== Inter-alpha-trypsin inhibitor heavy chain 5 (ITIH5), Canis lupus [F1PDN8] ==

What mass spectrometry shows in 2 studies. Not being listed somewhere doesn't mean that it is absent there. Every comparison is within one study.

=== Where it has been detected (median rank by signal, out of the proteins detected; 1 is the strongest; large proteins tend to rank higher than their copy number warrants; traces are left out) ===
- cerebrospinal fluid  no. 670 of 1000 (1 study)
- mammary tumor  no. 1100 of 2000 (1 study)

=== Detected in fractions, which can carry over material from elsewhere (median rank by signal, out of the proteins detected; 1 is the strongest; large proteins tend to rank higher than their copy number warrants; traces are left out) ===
- cerebrospinal fluid, SEC fraction 5  no. 310 of 1200 (1 study)

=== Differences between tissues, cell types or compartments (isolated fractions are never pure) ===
- SEC fraction 3 vs SEC fraction 4, in pooled cerebrospinal fluid from dogs: 3.4× lower (n=3)
- SEC fraction 3 vs SEC fraction 5, in pooled cerebrospinal fluid from dogs: 3.7× lower (n=3)